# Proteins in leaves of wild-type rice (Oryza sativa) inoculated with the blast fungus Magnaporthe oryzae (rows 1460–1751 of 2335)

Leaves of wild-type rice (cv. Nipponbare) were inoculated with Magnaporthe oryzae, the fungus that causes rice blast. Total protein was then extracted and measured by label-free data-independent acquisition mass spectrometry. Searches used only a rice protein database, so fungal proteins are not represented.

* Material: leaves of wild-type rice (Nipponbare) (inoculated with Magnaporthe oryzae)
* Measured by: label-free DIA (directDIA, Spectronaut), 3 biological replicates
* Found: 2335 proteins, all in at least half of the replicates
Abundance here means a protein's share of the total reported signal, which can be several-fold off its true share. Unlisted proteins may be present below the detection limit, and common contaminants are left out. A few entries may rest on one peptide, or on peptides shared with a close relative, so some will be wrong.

* LOC_Os03g42750 (Roothairless 1, putative, expressed) | 84 ppm
* LOC_Os03g49720 (Plastid-lipid associated protein PAP, putative, expressed) | 84 ppm
* LOC_Os10g08940 (Phosphatidylinositolglycan class O, putative, expressed) | 83 ppm
* LOC_Os03g63580 (Phosphoesterase family protein, putative, expressed) | 83 ppm
* LOC_Os03g24450 (Expressed protein) | 83 ppm
* LOC_Os12g06670 (non-specific serine/threonine protein kinase) | 83 ppm
* LOC_Os03g31570 (Os03g0430000 protein) | 83 ppm
* HDAC2 (Histone deacetylase 2) | 83 ppm
* HATB (Probable histone acetyltransferase type B catalytic subunit) | 82 ppm, found in 2 of 3
* LOC_Os03g52239 (Homeodomain protein JUBEL1, putative, expressed) | 82 ppm, found in 2 of 3
* LOC_Os10g41380 (Expressed protein) | 82 ppm
* Os10g0415800 (Acylamino-acid-releasing enzyme 2) | 82 ppm
* XAX1 (Beta-1,2-xylosyltransferease XAX1) | 82 ppm
* LOC_Os03g06070 (La domain containing protein, expressed) | 82 ppm
* LOC_Os03g42220 (T-complex protein 1 subunit beta) | 82 ppm
* CUL1 (Cullin-1) | 82 ppm
* PYRB (Aspartate carbamoyltransferase, chloroplastic) | 82 ppm
* LOC_Os10g38489 (glutathione transferase) | 81 ppm
* CDKF-2 (Putative cyclin-dependent kinase F-2) | 81 ppm, found in 2 of 3
* LOC_Os11g25260 (GDA1/CD39 family protein, expressed) | 81 ppm, found in 2 of 3
* AP25 (Aspartyl protease 25) | 81 ppm
* CLPB3 (Chaperone protein ClpB3, mitochondrial) | 81 ppm
* LOC_Os03g21690 (Lung seven transmembrane receptor family protein, expressed) | 81 ppm
* LOC_Os03g13770 (Expressed protein) | 81 ppm, found in 2 of 3
* IRL5 (Plant intracellular Ras-group-related LRR protein 5) | 81 ppm
* LOC_Os03g50740 (Expressed protein) | 80 ppm
* LOC_Os03g30000 (Hexosyltransferase) | 80 ppm
* LOC_Os12g31640 (Os12g0500700 protein) | 80 ppm
* LOC_Os10g05730 (Armadillo/beta-catenin-like repeat family protein, expressed) | 80 ppm
* LOC_Os03g01222 ((RAP Annotation release2) Formyltetrahydrofolate deformylase family protein) | 80 ppm
* LOC_Os03g55350 (Cucumisin-like serine protease, putative, expressed) | 80 ppm
* LOC_Os10g25040 (Red chlorophyll catabolite reductase family protein, expressed) | 80 ppm
* LAC15 (Laccase-15) | 80 ppm, found in 2 of 3
* TRS130 (Trafficking protein particle complex II-specific subunit 130 homolog) | 79 ppm
* LOC_Os03g22140 (Os03g0340700 protein) | 79 ppm
* Os03g0708600 (DEAD-box ATP-dependent RNA helicase 21) | 79 ppm
* LOC_Os12g34860 (phenylalanine--tRNA ligase) | 79 ppm
* Os12g0405100 (Zinc finger CCCH domain-containing protein 66) | 79 ppm
* LOC_Os03g08430 (SacIy domain containing protein, expressed) | 79 ppm, found in 2 of 3
* ISA2 (Isoamylase 2, chloroplastic) | 79 ppm
* Os08g0359500 (Uncharacterized protein Os08g0359500) | 79 ppm
* SSRP1-A (FACT complex subunit SSRP1-A) | 79 ppm
* SPS3 (Probable sucrose-phosphate synthase 3) | 78 ppm
* NCED1 (9-cis-epoxycarotenoid dioxygenase NCED1, chloroplastic) | 78 ppm
* RPN7 (26S proteasome non-ATPase regulatory subunit 6) | 78 ppm
* SDH6 (Succinate dehydrogenase subunit 6, mitochondrial) | 78 ppm
* LOC_Os12g42810 (COP9 signalosome complex subunit 6) | 78 ppm
* LOC_Os12g37910 (GDSL-like Lipase/Acylhydrolase family protein, expressed) | 78 ppm
* LOC_Os03g29770 (EF hand family protein, expressed) | 78 ppm
* LOC_Os03g21550 (Eukaryotic translation initiation factor 2 subunit beta) | 78 ppm
* IRL6 (Plant intracellular Ras-group-related LRR protein 6) | 78 ppm
* LOC_Os12g18630 (Expressed protein) | 77 ppm
* LOC_Os11g16430 (Diphthamide biosynthesis protein 2 containing protein, expressed) | 77 ppm
* LOC_Os10g31770 (Pleckstriny domain-containing protein, putative, expressed) | 77 ppm
* HCF101 (Fe-S cluster assembly factor HCF101, chloroplastic) | 77 ppm
* Os01g0270100 (Cysteine proteinase inhibitor 12) | 77 ppm
* U2AF65A (Splicing factor U2af large subunit A) | 77 ppm
* LOC_Os03g06240 (YTH domain-containing family protein) | 77 ppm
* LOC_Os10g35560 (Expressed protein) | 77 ppm
* PRMT7 (Protein arginine N-methyltransferase 7) | 77 ppm
* CDKC-2 (Cyclin-dependent kinase C-2) | 77 ppm
* LOC_Os12g07500 (Expressed protein) | 76 ppm
* LOC_Os12g42870 (Dihydrofolate synthetase/folylpolyglutamate synthetase, putative, expressed) | 76 ppm
* CSLE1 (Cellulose synthase-like protein E1) | 76 ppm
* LOC_Os11g19810 (PWWP domain, putative) | 76 ppm
* LOC_Os03g03350 (Os03g0124900 protein) | 76 ppm
* SKP1 (SKP1-like protein 1) | 76 ppm
* ARP2 (Actin-related protein 2) | 75 ppm, found in 2 of 3
* LOC_Os11g03390 (FHA domain containing protein, expressed) | 75 ppm
* LOC_Os10g27220 (Phospholipid-transporting ATPase) | 75 ppm
* LOC_Os03g56420 (Dehydrogenase, putative, expressed) | 75 ppm
* GRF11 (Growth-regulating factor 11) | 75 ppm
* Os06g0652400 (Probable GDP-L-fucose synthase 1) | 75 ppm
* RSZP21 (Serine/arginine-rich splicing factor RSZ21) | 74 ppm
* LOC_Os03g59450 (Os03g0809100 protein) | 74 ppm
* PDIL2-1 (Protein disulfide isomerase-like 2-1) | 74 ppm
* WDL1 (GDSL esterase/lipase WDL1) | 74 ppm
* MSI1 (Histone-binding protein MSI1) | 74 ppm
* LOC_Os03g25110 (Expressed protein) | 74 ppm
* LOC_Os03g18160 (Mitochondrial carrier protein, expressed) | 74 ppm
* PHYB (Phytochrome B) | 74 ppm
* LOC_Os03g14690 (V-type proton ATPase subunit a) | 74 ppm
* UGE-3 (UDP-glucose 4-epimerase 3) | 74 ppm
* LOC_Os12g07740 (protein-synthesizing GTPase) | 73 ppm
* Os01g0258700 (Zinc finger CCCH domain-containing protein 6) | 73 ppm, found in 2 of 3
* COPE1 (Coatomer subunit epsilon-1) | 73 ppm
* LOC_Os10g35540 (Hydrolase, alpha/beta fold family protein, expressed) | 73 ppm, found in 2 of 3
* YSL6 (Probable metal-nicotianamine transporter YSL6) | 73 ppm
* GRXS4 (Monothiol glutaredoxin-S4, mitochondrial) | 73 ppm
* LOC_Os11g39020 (ABC transporter family protein, expressed) | 72 ppm
* LOC_Os12g39360 (Eukaryotic aspartyl protease family protein, expressed) | 72 ppm
* LOC_Os12g42850 (Amino acid permease family protein, putative, expressed) | 72 ppm, found in 2 of 3
* LOC_Os11g07500 (DEAD/DEAH box helicase family protein, expressed) | 72 ppm
* LOC_Os12g04180 (Os12g0136200 protein) | 72 ppm
* LOC_Os03g44780 (Elongation factor-like 1) | 72 ppm
* RGP1 (Ras-related protein RGP1) | 72 ppm
* Os05g0169000 (Thioredoxin H4-2) | 72 ppm
* RFC2 (Replication factor C subunit 2) | 72 ppm, found in 2 of 3
* LOC_Os10g34750 (DNA ligase) | 72 ppm
* LOC_Os10g39200 (Expressed protein) | 72 ppm
* CML7 (Probable calcium-binding protein CML7) | 72 ppm
* LOC_Os03g19690 (Expressed protein) | 72 ppm
* APY2 (Probable apyrase 2) | 71 ppm, found in 2 of 3
* KIN14L (Kinesin-like protein KIN-14L) | 71 ppm
* LOC_Os03g10990 (Os03g0207900 protein) | 71 ppm
* Os03g0268000 (Serine/threonine-protein phosphatase PP1) | 71 ppm
* LOC_Os03g12450 (Nup133 nucleoporin family protein, expressed) | 71 ppm
* SEC10 (Exocyst complex component 5) | 71 ppm
* Os05g0555600 (Glutamate synthase 2 [NADH], chloroplastic) | 71 ppm
* USP (UDP-sugar pyrophosphorylase) | 71 ppm
* LOC_Os10g41940 (Expressed protein) | 70 ppm
* LOC_Os03g47740 (Associated with HOX family protein, expressed) | 70 ppm, found in 2 of 3
* LOC_Os10g43050 (ATP-dependent Clp protease proteolytic subunit) | 70 ppm
* LOC_Os03g05320 ((RAP Annotation release2) Galactose-binding like domain containing protein) | 70 ppm
* LOC_Os11g34190 (Expressed protein) | 70 ppm
* LOC_Os03g44900 (Not1 N-terminal domain, CCR4-Not complex component family protein, expressed) | 70 ppm
* LOC_Os11g05556 (signal-recognition-particle GTPase) | 70 ppm
* LOC_Os03g28400 (Trafficking protein particle complex subunit) | 70 ppm
* LOC_Os03g61060 (Protein kinase domain containing protein, expressed) | 70 ppm
* LOC_Os03g10060 (Small ribosomal subunit protein uS10c) | 69 ppm
* LOC_Os03g16800 (Clathrin assembly protein, putative, expressed) | 69 ppm
* Os05g0539400 (Beta-galactosidase 8) | 69 ppm
* LOC_Os10g39440 (Hexose transporter, putative, expressed) | 69 ppm
* LOC_Os12g29550 (Expressed protein) | 69 ppm
* LOC_Os12g06220 (Harpin-induced protein 1 containing protein, expressed) | 69 ppm
* LOC_Os03g63900 (Os03g0856000 protein) | 69 ppm, found in 2 of 3
* LOC_Os10g33040 (non-specific serine/threonine protein kinase) | 68 ppm
* CYP76M6 (Oryzalexin E synthase) | 68 ppm
* PIR7B (Esterase PIR7B) | 68 ppm
* Os01g0622300 (Uroporphyrinogen decarboxylase 1, chloroplastic) | 68 ppm
* QSOX1 (Sulfhydryl oxidase 1) | 68 ppm
* LOC_Os03g52880 (Transposon protein, putative, Mutator sub-class, expressed) | 68 ppm
* GATA20 (GATA transcription factor 20) | 68 ppm
* DPE1 (4-alpha-glucanotransferase DPE1, chloroplastic/amyloplastic) | 67 ppm
* LOC_Os03g24930 (non-specific serine/threonine protein kinase) | 67 ppm
* UEL-1 (Probable UDP-arabinose 4-epimerase 1) | 67 ppm
* Os07g0167100 (Glutamine-dependent NAD(+) synthetase) | 67 ppm
* LOC_Os03g50450 (Atypical receptor-like kinase MARK, putative, expressed) | 67 ppm
* RPS7 (Small ribosomal subunit protein eS7) | 67 ppm
* LOC_Os12g29760 (Oxidoreductase, aldo/keto reductase family protein, expressed) | 67 ppm, found in 2 of 3
* FTSH4 (ATP-dependent zinc metalloprotease FTSH 4, mitochondrial) | 67 ppm
* RPL18 (Large ribosomal subunit protein uL18c) | 67 ppm
* LOC_Os03g58970 (Expressed protein) | 67 ppm
* Os05g0117600 (E3 UFM1-protein ligase 1 homolog) | 67 ppm
* CCZ1 (Vacuolar fusion protein CCZ1 homolog) | 66 ppm
* LOC_Os03g46740 (ABC transporter family protein, expressed) | 66 ppm
* Os04g0620700 (Nucleolin 2) | 66 ppm
* ZIP6 (Zinc transporter 6) | 66 ppm
* LOC_Os03g50080 (peptidylprolyl isomerase) | 66 ppm
* LOC_Os03g61810 (Guanine deaminase, putative, expressed) | 66 ppm
* Os07g0607800 (Acidic leucine-rich nuclear phosphoprotein 32-related protein 1) | 66 ppm
* LOC_Os11g37560 (Expressed protein) | 66 ppm
* CARM1 (Probable histone-arginine methyltransferase CARM1) | 65 ppm
* LOC_Os11g40590 (Os11g0621300 protein) | 65 ppm
* SHL2 (Probable RNA-dependent RNA polymerase SHL2) | 65 ppm
* LOC_Os12g38920 (Heparanase-like protein 2, putative, expressed) | 65 ppm
* LOC_Os03g54000 (Oligopeptide transporter 3, putative, expressed) | 65 ppm
* LOC_Os10g37330 (Aldo/keto reductase family protein, putative, expressed) | 65 ppm
* LOC_Os10g35810 (Os10g0502000 protein) | 65 ppm
* LOC_Os03g40700 (Presenilin) | 65 ppm, found in 2 of 3
* FCA (Flowering time control protein FCA) | 65 ppm
* PUB12 (U-box domain-containing protein 12) | 64 ppm, found in 2 of 3
* AGO1C (Protein argonaute 1C) | 64 ppm
* Os01g0367900 (Probable chromatin-remodeling complex ATPase chain) | 64 ppm
* LOC_Os03g28300 (Os03g0401100 protein) | 64 ppm
* Os06g0677700 (Zinc finger CCCH domain-containing protein 45) | 64 ppm
* Os02g0805200 (Proliferating cell nuclear antigen) | 64 ppm
* BIO3-BIO1 (Bifunctional dethiobiotin synthetase/7,8-diamino-pelargonic acid aminotransferase, mitochondrial) | 64 ppm
* CIGR2 (Chitin-inducible gibberellin-responsive protein 2) | 64 ppm
* GPA3 (Protein GLUTELIN PRECURSOR ACCUMULATION 3) | 63 ppm
* ABCG42 (ABC transporter G family member 42) | 63 ppm
* Os07g0646100 (Probable protein phosphatase 2C 65) | 63 ppm
* LOC_Os12g09570 (AIG1 family protein, expressed) | 63 ppm, found in 2 of 3
* LOC_Os12g31380 (Translation initiation factor eIF2B subunit alpha) | 63 ppm, found in 2 of 3
* LOC_Os03g02730 (ABR017Cp, putative, expressed) | 63 ppm
* HXK7 (Hexokinase-7) | 63 ppm
* LOC_Os11g11000 (ABC1 family protein, expressed) | 62 ppm
* LOC_Os03g10370 (Os03g0200800 protein) | 62 ppm
* Os05g0567300 (GTPase ERA-like, chloroplastic) | 62 ppm
* LOC_Os12g37640 (Metallopeptidase family M24 containing protein, expressed) | 62 ppm
* LOC_Os10g37630 (Os10g0520600 protein) | 62 ppm
* VATP-P1 (V-type proton ATPase 16 kDa proteolipid subunit) | 62 ppm
* LOC_Os03g27010 (Expressed protein) | 62 ppm
* RPL27 (Large ribosomal subunit protein bL27c) | 62 ppm
* Os03g0252800 (Long chain base biosynthesis protein 1a) | 62 ppm
* LOC_Os12g36950 (CTP synthase) | 62 ppm
* LOC_Os03g26200 (Methyltransferase) | 62 ppm
* ALN (Probable allantoinase) | 62 ppm
* LOC_Os03g49420 (HEAT repeat family protein, expressed) | 62 ppm
* LOC_Os10g42320 (60S ribosomal export protein NMD3) | 62 ppm
* PDIL5-1 (Protein disulfide isomerase-like 5-1) | 61 ppm
* LOC_Os03g01210 (Os03g0101800 protein) | 61 ppm
* Os05g0151300 (REF/SRPP-like protein Os05g0151300/LOC_Os05g05940) | 61 ppm
* LOC_Os10g42420 (GTPase activating protein, putative, expressed) | 61 ppm
* LOC_Os10g39030 (Associated with HOX family protein, expressed) | 61 ppm
* LOC_Os03g27820 (Expressed protein) | 61 ppm
* LOC_Os11g47670 (Os11g0703000 protein) | 61 ppm, found in 2 of 3
* CBP20 (Nuclear cap-binding protein subunit 2) | 61 ppm, found in 2 of 3
* LOC_Os03g10450 (Threonylcarbamoyl-AMP synthase) | 61 ppm
* Os02g0127700 (Ribose-phosphate pyrophosphokinase 1, chloroplastic) | 61 ppm
* LOC_Os03g27480 (Carboxypeptidase) | 61 ppm
* LOC_Os12g07350 (tRNA-nucleotidyltransferase, putative, expressed) | 61 ppm
* LOC_Os10g02630 (Os10g0115600 protein) | 61 ppm
* GF14D (14-3-3-like protein GF14-D) | 60 ppm
* Os10g0205200 (Ubiquitin-fold modifier-conjugating enzyme 1) | 60 ppm
* PHT1 (Putrescine hydroxycinnamoyltransferase 1) | 60 ppm
* LOC_Os03g60100 (Large ribosomal subunit protein bL17c) | 60 ppm, found in 2 of 3
* LOC_Os11g37070 (Expressed protein) | 60 ppm
* Os02g0774100 (Thioredoxin-like 3-1, chloroplastic) | 60 ppm
* LOC_Os03g51600 (Tubulin alpha chain) | 60 ppm
* LOC_Os10g32870 (Large ribosomal subunit protein uL11m) | 60 ppm, found in 2 of 3
* OEP21 (Outer envelope pore protein 21, chloroplastic) | 59 ppm
* LOC_Os03g06950 (Ubiquitin carboxyl-terminal hydrolase family protein, expressed) | 59 ppm
* LOC_Os10g39930 (Cytochrome P450 family protein, expressed) | 59 ppm
* LOC_Os12g05420 (Calmodulin-binding family protein, putative, expressed) | 59 ppm
* LOC_Os10g36490 (Tubulin folding cofactor D, putative, expressed) | 59 ppm
* LOC_Os11g06440 (Expressed protein) | 59 ppm
* LOC_Os03g11580 (Expressed protein) | 59 ppm
* Os02g0567100 (Thioredoxin-like 4, chloroplastic) | 59 ppm
* LOC_Os10g42830 (Os10g0579200 protein) | 58 ppm
* LOC_Os10g25320 (Translation initiation factor eIF2B subunit beta) | 58 ppm
* LOC_Os03g48090 (Os03g0685600 protein) | 58 ppm
* LOC_Os03g02380 (Molybdate-anion transporter) | 58 ppm
* 4CLL6 (4-coumarate--CoA ligase-like 6) | 58 ppm
* LOC_Os03g50510 (Threonine dehydratase) | 58 ppm, found in 2 of 3
* LOC_Os03g60800 (HAT family dimerisation domain containing protein, expressed) | 58 ppm
* LOC_Os03g42050 (Importin-beta N-terminal domain containing protein, expressed) | 58 ppm
* LOC_Os03g63430 (Os03g0851300 protein) | 58 ppm
* LOC_Os03g12460 (Expressed protein) | 57 ppm
* LOC_Os03g55704 (Expressed protein) | 57 ppm
* LOC_Os10g41190 (Hexose carrier protein HEX6, putative, expressed) | 57 ppm, found in 2 of 3
* Os02g0576700 (NAP1-related protein 2) | 57 ppm
* LOC_Os12g43600 (Glycine-rich RNA-binding protein GRP1A, putative, expressed) | 57 ppm
* LOC_Os03g13560 (Hydroxyproline-rich glycoprotein family protein, putative, expressed) | 57 ppm
* AMT1-2 (Ammonium transporter 1 member 2) | 57 ppm
* LOC_Os12g15530 (laccase) | 57 ppm
* UGD5 (UDP-glucose 6-dehydrogenase 5) | 57 ppm
* LOC_Os11g07830 (Dirigent protein) | 57 ppm
* LOC_Os03g25050 (Protein groES) | 57 ppm
* BGLU19 (Beta-glucosidase 19) | 56 ppm
* AGO1B (Protein argonaute 1B) | 56 ppm
* XOAT4/XOAT3 (Xylan O-acetyltransferase 4) | 56 ppm
* LOC_Os03g16230 (Os03g0269100 protein) | 56 ppm
* WDR12 (Ribosome biogenesis protein WDR12 homolog) | 56 ppm
* PHOT1B (Phototropin-1B) | 56 ppm
* DAD1 (Dolichyl-diphosphooligosaccharide--protein glycosyltransferase subunit DAD1) | 56 ppm
* Os01g0833700 (Coatomer subunit delta-3) | 56 ppm
* MTK1 (Methylthioribose kinase 1) | 56 ppm
* CPK13 (Calcium-dependent protein kinase 13) | 56 ppm
* LOC_Os03g17900 (Hydrolase, alpha/beta fold family protein, expressed) | 56 ppm
* LOC_Os03g54760 (36I5.1) | 56 ppm
* LOC_Os03g57640 (Os03g0790500 protein) | 55 ppm, found in 2 of 3
* Os04g0533000 (DEAD-box ATP-dependent RNA helicase 6) | 55 ppm
* IPK1 (Inositol-pentakisphosphate 2-kinase IPK1) | 55 ppm
* SDH5 (Succinate dehydrogenase subunit 5, mitochondrial) | 55 ppm
* TOR (Serine/threonine-protein kinase TOR) | 55 ppm
* LOC_Os03g01920 (Expressed protein) | 55 ppm, found in 2 of 3
* Os03g0565500 (Elongation factor G, mitochondrial) | 55 ppm
* LOC_Os03g63710 (Os03g0854100 protein) | 55 ppm
* LOC_Os10g10180 (CMV 1a interacting protein 1, putative, expressed) | 55 ppm, found in 2 of 3
* Os09g0567700 (Protein HIRA) | 55 ppm
* LOC_Os03g50520 (Dynamin-related protein 1C, putative, expressed) | 55 ppm
* LOC_Os10g43075 (Expressed protein) | 55 ppm
* LOC_Os03g21080 (Guanine nucleotide exchange factor, putative, expressed) | 54 ppm
* Os04g0679100 (Clathrin light chain 1) | 54 ppm, found in 2 of 3
* LOC_Os03g13220 (Expressed protein) | 54 ppm, found in 2 of 3
* LOC_Os03g61890 (AIG1 family protein, expressed) | 54 ppm
* LOC_Os03g57760 (25.3 kDa vesicle transport protein, putative, expressed) | 54 ppm
* TTA (Protein TITANIA) | 54 ppm
* LOC_Os03g55784 (Proteasome assembly chaperone 2) | 54 ppm
* LOC_Os12g13170 (BZIP transcription factor family protein, expressed) | 54 ppm
* AMT2-1 (Ammonium transporter 2 member 1) | 54 ppm
* LOC_Os12g08180 (non-specific serine/threonine protein kinase) | 54 ppm
* LOC_Os11g07680 (Dirigent protein) | 54 ppm
* LOC_Os03g57040 (AP complex subunit sigma) | 54 ppm
* FTSH9 (ATP-dependent zinc metalloprotease FTSH 9, chloroplastic/mitochondrial) | 54 ppm
* SCAMP5 (Secretory carrier-associated membrane protein 5) | 54 ppm
* LOC_Os03g21680 (Phospholipid-transporting ATPase) | 54 ppm
* LYP6 (LysM domain-containing GPI-anchored protein LYP6) | 53 ppm
* LOC_Os11g34860 (S-acyltransferase) | 53 ppm, found in 2 of 3
* Os08g0500300 (Probable protein phosphatase 2C 66) | 53 ppm
* LOC_Os03g17990 (Protein YIP) | 53 ppm, found in 2 of 3
* LOC_Os11g44940 (Os11g0673100 protein) | 53 ppm
* LOC_Os10g38600 (Glutathione S-transferase) | 53 ppm
* LOC_Os03g60370 (Multiple inositol polyphosphate phosphatase 1) | 53 ppm
* PRX74 (Peroxidase 1) | 53 ppm
* Os04g0339400 (Probable aldo-keto reductase 3) | 53 ppm
* LOC_Os03g11500 (Expressed protein) | 53 ppm
* LOC_Os10g36370 (Chaperone protein dnaJ 13, putative, expressed) | 53 ppm
* SAPK3 (Serine/threonine-protein kinase SAPK3) | 53 ppm
* HPT2 (Probable homogentisate phytyltransferase 2, chloroplastic) | 53 ppm
* RPS21 (Small ribosomal subunit protein eS21) | 53 ppm, found in 2 of 3